**Vrk2, non-specific serine/threonine protein kinase in Rattus norvegicus [A0A0G2JVP1]**

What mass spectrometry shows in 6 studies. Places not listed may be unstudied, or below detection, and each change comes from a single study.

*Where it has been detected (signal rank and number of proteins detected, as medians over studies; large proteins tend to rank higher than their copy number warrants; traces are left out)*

- prostate | #2000 of 3900 (1 study)
- NR8383 cells | #3600 of 6000 (1 study)
- cultured neuronal cells | #3800 of 6300 (1 study)
- INS-1E cells | #5600 of 10000 (1 study)

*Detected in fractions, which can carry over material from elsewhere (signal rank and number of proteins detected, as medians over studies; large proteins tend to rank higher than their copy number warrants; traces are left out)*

- L6 myoblasts, membranes | #560 of 6200 (1 study)
- INS-1E cells, nucleus | #2400 of 9300 (1 study)

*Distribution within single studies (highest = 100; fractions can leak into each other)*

- fractions of INS-1E cells: nucleus 100, membranes 36, whole 18

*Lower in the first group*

- 3 days of differentiation vs undifferentiated myoblasts [membrane-enriched fraction of rat L6 myoblast cell line differentiated into myotubes]: 1.9x (n=3)
- 7-day myotubes vs undifferentiated myoblasts [membrane-enriched fraction of rat L6 myoblast cell line differentiated into myotubes]: 2.3x (n=3)

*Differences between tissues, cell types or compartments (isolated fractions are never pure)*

- membrane fraction vs total lysate [Rattus norvegicus INS-1E cells]: 1.6x higher (n=3)
- nucleus vs total lysate [Rattus norvegicus INS-1E cells]: 5x higher (n=3)

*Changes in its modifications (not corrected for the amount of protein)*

- S462 phosphorylation (A0A0G2JVP1): myocardial hypertrophy and fibrosis model vs control [rat cardiac cells in an in vitro model of myocardial hypertrophy and fibrosis]: 1.7x lower (n=3)